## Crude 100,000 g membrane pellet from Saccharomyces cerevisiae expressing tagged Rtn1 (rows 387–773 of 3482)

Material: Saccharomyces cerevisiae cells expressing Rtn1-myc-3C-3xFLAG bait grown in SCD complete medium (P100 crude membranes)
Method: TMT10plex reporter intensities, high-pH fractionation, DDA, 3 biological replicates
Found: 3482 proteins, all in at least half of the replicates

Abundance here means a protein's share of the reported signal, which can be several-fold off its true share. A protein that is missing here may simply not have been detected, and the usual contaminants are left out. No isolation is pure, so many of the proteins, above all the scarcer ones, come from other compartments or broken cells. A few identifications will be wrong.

| Rank | Gene name | Amount (ppm) |
| --- | --- | --- |
| 387 | RPL28 | 590 |
| 388 | SUB2 | 590 |
| 389 | UTP7 | 590 |
| 390 | NSA1 | 590 |
| 391 | YLR419W | 580 |
| 392 | SGV1 | 580 |
| 393 | SHS1 | 580 |
| 394 | SPC110 | 580 |
| 395 | TOM40 | 580 |
| 396 | OSH2 | 580 |
| 397 | RPL26B | 570 |
| 398 | DAP2 | 570 |
| 399 | CCT3 | 570 |
| 400 | UTP6 | 570 |
| 401 | RPS7A | 570 |
| 402 | AHA1 | 570 |
| 403 | QCR2 | 570 |
| 404 | VMA5 | 570 |
| 405 | MNN11 | 570 |
| 406 | TPA1 | 570 |
| 407 | BPT1 | 570 |
| 408 | RPL8A | 570 |
| 409 | PHB1 | 560 |
| 410 | MAK11 | 560 |
| 411 | CHD1 | 560 |
| 412 | ECM29 | 560 |
| 413 | PMT2 | 560 |
| 414 | MCK1 | 560 |
| 415 | SEC6 | 560 |
| 416 | RLP7 | 560 |
| 417 | ADP1 | 560 |
| 418 | VMA2 | 560 |
| 419 | NUP157 | 560 |
| 420 | NIP7 | 560 |
| 421 | BFR2 | 550 |
| 422 | APE3 | 550 |
| 423 | CHS3 | 550 |
| 424 | CAJ1 | 550 |
| 425 | SLA1 | 550 |
| 426 | RSR1 | 550 |
| 427 | RSM23 | 550 |
| 428 | RAS1 | 550 |
| 429 | NHP2 | 540 |
| 430 | NOT5 | 540 |
| 431 | HHF1 | 540 |
| 432 | RPL42A | 540 |
| 433 | DBP10 | 540 |
| 434 | DST1 | 540 |
| 435 | SMI1 | 540 |
| 436 | MSS116 | 540 |
| 437 | APL6 | 540 |
| 438 | NEO1 | 540 |
| 439 | RPS1B | 540 |
| 440 | TIF11 | 540 |
| 441 | HEK2 | 530 |
| 442 | RBG1 | 530 |
| 443 | CBR1 | 530 |
| 444 | ATG27 | 530 |
| 445 | POL5 | 530 |
| 446 | CKA1 | 530 |
| 447 | RPS29B | 530 |
| 448 | TMA108 | 530 |
| 449 | UTP5 | 530 |
| 450 | BRO1 | 520 |
| 451 | OM45 | 520 |
| 452 | RRP9 | 520 |
| 453 | NUP170 | 520 |
| 454 | IMP4 | 520 |
| 455 | BZZ1 | 520 |
| 456 | NUP116 | 520 |
| 457 | RVB2 | 520 |
| 458 | LCB2 | 520 |
| 459 | GSF2 | 520 |
| 460 | PIM1 | 520 |
| 461 | PSP2 | 510 |
| 462 | COP1 | 510 |
| 463 | RCK2 | 510 |
| 464 | RRP1 | 510 |
| 465 | SAC1 | 510 |
| 466 | SKT5 | 510 |
| 467 | DRS2 | 510 |
| 468 | PMC1 | 510 |
| 469 | MSC3 | 510 |
| 470 | BRX1 | 510 |
| 471 | UTP13 | 510 |
| 472 | EMG1 | 510 |
| 473 | ERG26 | 510 |
| 474 | BUD3 | 500 |
| 475 | YPT7 | 500 |
| 476 | EMC1 | 500 |
| 477 | TOM71 | 500 |
| 478 | YPP1 | 500 |
| 479 | PBP4 | 500 |
| 480 | VPS5 | 500 |
| 481 | KTR6 | 500 |
| 482 | MYO3 | 500 |
| 483 | SIN3 | 500 |
| 484 | TMA7 | 500 |
| 485 | RAT1 | 500 |
| 486 | ESS1 | 500 |
| 487 | TIF35 | 490 |
| 488 | SSE2 | 490 |
| 489 | YOR1 | 490 |
| 490 | SEC26 | 490 |
| 491 | RPL24B | 490 |
| 492 | TSL1 | 490 |
| 493 | DBP5 | 490 |
| 494 | BRE5 | 490 |
| 495 | ATP3 | 490 |
| 496 | VMA6 | 480 |
| 497 | DIC1 | 480 |
| 498 | BOI1 | 480 |
| 499 | RPL39 | 480 |
| 500 | TMA19 | 480 |
| 501 | ERV25 | 480 |
| 502 | HXT7 | 480 |
| 503 | TEF4 | 480 |
| 504 | PHB2 | 480 |
| 505 | SVL3 | 480 |
| 506 | CYR1 | 470 |
| 507 | KEX1 | 470 |
| 508 | RFC2 | 470 |
| 509 | MNN9 | 470 |
| 510 | MPP10 | 470 |
| 511 | ERG5 | 470 |
| 512 | VMA4 | 470 |
| 513 | TPS3 | 470 |
| 514 | GUT2 | 470 |
| 515 | SGD1 | 470 |
| 516 | MOT2 | 470 |
| 517 | MLP1 | 470 |
| 518 | PMT1 | 470 |
| 519 | YHM2 | 470 |
| 520 | PST2 | 470 |
| 521 | SNQ2 | 470 |
| 522 | CPR6 | 470 |
| 523 | SPB1 | 460 |
| 524 | CIR2 | 460 |
| 525 | KAP123 | 460 |
| 526 | RPF1 | 460 |
| 527 | HRR25 | 460 |
| 528 | VMA13 | 460 |
| 529 | TPD3 | 460 |
| 530 | YPT31 | 460 |
| 531 | YME1 | 460 |
| 532 | SCD6 | 460 |
| 533 | CCT5 | 460 |
| 534 | CRN1 | 460 |
| 535 | CCR4 | 460 |
| 536 | RSN1 | 460 |
| 537 | SAM3 | 460 |
| 538 | PAM1 | 460 |
| 539 | URA7 | 460 |
| 540 | JIP5 | 460 |
| 541 | SAS10 | 460 |
| 542 | RPT3 | 460 |
| 543 | TAO3 | 450 |
| 544 | SFB2 | 450 |
| 545 | SRP1 | 450 |
| 546 | TMA64 | 450 |
| 547 | PSG1 | 450 |
| 548 | RRP8 | 450 |
| 549 | BDF1 | 450 |
| 550 | PUF3 | 450 |
| 551 | RPB2 | 450 |
| 552 | SSP120 | 450 |
| 553 | NOP10 | 450 |
| 554 | KTR4 | 450 |
| 555 | RSC8 | 450 |
| 556 | RNR1 | 450 |
| 557 | SPB4 | 450 |
| 558 | RPN3 | 450 |
| 559 | UTP4 | 450 |
| 560 | ERO1 | 440 |
| 561 | URB2 | 440 |
| 562 | SEC21 | 440 |
| 563 | ZWF1 | 440 |
| 564 | RPL37B | 440 |
| 565 | PEP5 | 440 |
| 566 | YBL028C | 440 |
| 567 | UTP21 | 440 |
| 568 | RDH54 | 440 |
| 569 | PBS2 | 440 |
| 570 | YME2 | 440 |
| 571 | ERG1 | 440 |
| 572 | CWH43 | 440 |
| 573 | DIP5 | 430 |
| 574 | BIO2 | 430 |
| 575 | OSM1 | 430 |
| 576 | RPN9 | 430 |
| 577 | YCK2 | 430 |
| 578 | ERB1 | 430 |
| 579 | YIL108W | 430 |
| 580 | VTI1 | 430 |
| 581 | NOP53 | 430 |
| 582 | RPT4 | 430 |
| 583 | TKL1 | 430 |
| 584 | FPR1 | 430 |
| 585 | RPA34 | 430 |
| 586 | SEC5 | 430 |
| 587 | IPI3 | 430 |
| 588 | ALG11 | 430 |
| 589 | HEM15 | 430 |
| 590 | PKC1 | 420 |
| 591 | RPT1 | 420 |
| 592 | CTR9 | 420 |
| 593 | VID27 | 420 |
| 594 | SEC63 | 420 |
| 595 | GPX2 | 420 |
| 596 | GCS1 | 420 |
| 597 | EFR3 | 420 |
| 598 | NMD3 | 420 |
| 599 | ENP1 | 420 |
| 600 | SNX3 | 410 |
| 601 | AVT1 | 410 |
| 602 | RRP6 | 410 |
| 603 | PFF1 | 410 |
| 604 | RPL36B | 410 |
| 605 | VOA1 | 410 |
| 606 | UBP10 | 410 |
| 607 | ROK1 | 410 |
| 608 | REI1 | 410 |
| 609 | OSH6 | 410 |
| 610 | PHO8 | 410 |
| 611 | YLH47 | 410 |
| 612 | FUN30 | 410 |
| 613 | NUP192 | 410 |
| 614 | SEG2 | 400 |
| 615 | GTB1 | 400 |
| 616 | SCS2 | 400 |
| 617 | TYW1 | 400 |
| 618 | MCM4 | 400 |
| 619 | UBP6 | 400 |
| 620 | LYS20 | 400 |
| 621 | SNU13 | 400 |
| 622 | CKA2 | 400 |
| 623 | GAS3 | 400 |
| 624 | PMT4 | 400 |
| 625 | TRP4 | 400 |
| 626 | YPK9 | 400 |
| 627 | RIX1 | 400 |
| 628 | YBR056W | 400 |
| 629 | ESF1 | 400 |
| 630 | TRP5 | 400 |
| 631 | TSR1 | 400 |
| 632 | ECM21 | 400 |
| 633 | SSH1 | 400 |
| 634 | FAA3 | 400 |
| 635 | MHP1 | 400 |
| 636 | SYH1 | 390 |
| 637 | ALD5 | 390 |
| 638 | SEC8 | 390 |
| 639 | TIM50 | 390 |
| 640 | THO2 | 390 |
| 641 | SRP72 | 390 |
| 642 | ABP1 | 390 |
| 643 | WBP1 | 390 |
| 644 | RPS7B | 390 |
| 645 | SMC4 | 390 |
| 646 | YNR021W | 390 |
| 647 | ADH3 | 390 |
| 648 | MIC10 | 390 |
| 649 | RPN6 | 390 |
| 650 | YET3 | 390 |
| 651 | SPN1 | 390 |
| 652 | YPT6 | 390 |
| 653 | ERG11 | 390 |
| 654 | SEC65 | 390 |
| 655 | YKT6 | 390 |
| 656 | KEL3 | 390 |
| 657 | SEC14 | 390 |
| 658 | IKI3 | 390 |
| 659 | SEC15 | 390 |
| 660 | RBG2 | 390 |
| 661 | ACH1 | 380 |
| 662 | YSP2 | 380 |
| 663 | CCC1 | 380 |
| 664 | RFS1 | 380 |
| 665 | RPN11 | 380 |
| 666 | NPL3 | 380 |
| 667 | RFC1 | 380 |
| 668 | GPA1 | 380 |
| 669 | ZTA1 | 380 |
| 670 | NOC3 | 380 |
| 671 | HTZ1 | 380 |
| 672 | TAF5 | 380 |
| 673 | SCJ1 | 380 |
| 674 | NSA2 | 380 |
| 675 | ESC1 | 380 |
| 676 | RRP15 | 380 |
| 677 | GRX7 | 380 |
| 678 | VAC14 | 380 |
| 679 | NTH1 | 380 |
| 680 | BUG1 | 380 |
| 681 | AMD1 | 380 |
| 682 | PET10 | 380 |
| 683 | YCK3 | 370 |
| 684 | DLD1 | 370 |
| 685 | SWH1 | 370 |
| 686 | CHS1 | 370 |
| 687 | STT3 | 370 |
| 688 | LSB3 | 370 |
| 689 | DIS3 | 370 |
| 690 | MRT4 | 370 |
| 691 | PRB1 | 370 |
| 692 | AIM21 | 370 |
| 693 | DBP7 | 370 |
| 694 | SRP40 | 370 |
| 695 | DCR2 | 370 |
| 696 | CDC33 | 370 |
| 697 | DOP1 | 370 |
| 698 | SSA2 | 370 |
| 699 | AYR1 | 370 |
| 700 | LCB4 | 370 |
| 701 | SBP1 | 370 |
| 702 | NVJ2 | 370 |
| 703 | SKG3 | 360 |
| 704 | STT4 | 360 |
| 705 | LCB1 | 360 |
| 706 | TOM22 | 360 |
| 707 | SMY2 | 360 |
| 708 | PUP1 | 360 |
| 709 | IFA38 | 360 |
| 710 | HRP1 | 360 |
| 711 | ARO3 | 360 |
| 712 | UTP11 | 360 |
| 713 | RPT2 | 360 |
| 714 | FSF1 | 360 |
| 715 | MTC1 | 360 |
| 716 | DNF3 | 360 |
| 717 | STE20 | 360 |
| 718 | APL2 | 360 |
| 719 | KRE5 | 360 |
| 720 | SMY1 | 360 |
| 721 | RUD3 | 360 |
| 722 | HSL1 | 360 |
| 723 | SDH1 | 350 |
| 724 | NUP57 | 350 |
| 725 | SSS1 | 350 |
| 726 | PCT1 | 350 |
| 727 | MYO5 | 350 |
| 728 | NUP53 | 350 |
| 729 | PEP8 | 350 |
| 730 | SEC61 | 350 |
| 731 | SLM1 | 350 |
| 732 | DNF2 | 350 |
| 733 | GFA1 | 350 |
| 734 | TFG1 | 350 |
| 735 | RPP2B | 350 |
| 736 | ARP3 | 350 |
| 737 | CBK1 | 350 |
| 738 | PEX30 | 350 |
| 739 | ERG3 | 350 |
| 740 | RRP7 | 350 |
| 741 | RSC9 | 340 |
| 742 | VPS21 | 340 |
| 743 | FMP52 | 340 |
| 744 | HRK1 | 340 |
| 745 | NOP6 | 340 |
| 746 | MSH2 | 340 |
| 747 | HTB1 | 340 |
| 748 | UBX2 | 340 |
| 749 | NTE1 | 340 |
| 750 | CCT6 | 340 |
| 751 | SEC62 | 340 |
| 752 | OCH1 | 340 |
| 753 | RVS167 | 340 |
| 754 | MAK5 | 340 |
| 755 | YNL115C | 340 |
| 756 | KIN1 | 340 |
| 757 | UTP8 | 340 |
| 758 | ERG9 | 340 |
| 759 | END3 | 340 |
| 760 | GPD2 | 340 |
| 761 | EMC2 | 340 |
| 762 | UBA4 | 340 |
| 763 | AFG2 | 340 |
| 764 | ADE4 | 340 |
| 765 | CDC14 | 340 |
| 766 | LSM12 | 340 |
| 767 | RRB1 | 340 |
| 768 | ABF2 | 340 |
| 769 | YGR266W | 340 |
| 770 | SWI3 | 340 |
| 771 | MET14 | 340 |
| 772 | VPS24 | 340 |
| 773 | ADE13 | 340 |